**PTCD1 (PPR_long domain-containing protein) in Gallus gallus**

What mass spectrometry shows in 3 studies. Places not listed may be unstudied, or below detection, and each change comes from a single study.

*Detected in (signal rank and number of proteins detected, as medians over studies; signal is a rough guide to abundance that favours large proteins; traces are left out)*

DT40 cells; rank 3200 of 6100 (1 study)
bursa of Fabricius (Gallus gallus with Reticuloendotheliosis virus); rank 3600 of 5600 (1 study)
midbrain; rank 3900 of 5800 (1 study)